Pseudomonas putida PP_0482 – Ferroxidase

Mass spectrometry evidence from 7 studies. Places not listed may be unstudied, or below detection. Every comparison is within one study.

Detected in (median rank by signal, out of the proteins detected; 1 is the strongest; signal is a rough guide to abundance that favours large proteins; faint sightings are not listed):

- cultured cells; #660 of 1800 (7 studies, 350 to 1100)

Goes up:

- high sugar mixture vs glucose minimal medium, evolved strain LSM1, in cells of engineered Pseudomonas putida KT2440 strains: 3.2× (n=4)
- 24 h vs 8 h in deepwell plates, in Pseudomonas putida KT2440 engineered strain 2595: 1.9× (n=3)
- 48 h vs 8 h in deepwell plates, in Pseudomonas putida KT2440 engineered strain 2595: 5× (n=3)
- 24 h vs 8 h in tubes, in Pseudomonas putida KT2440 engineered strain 2595: 2.2× (n=3)
- 48 h vs 8 h in tubes, in Pseudomonas putida KT2440 engineered strain 2595: 2.9× (n=3)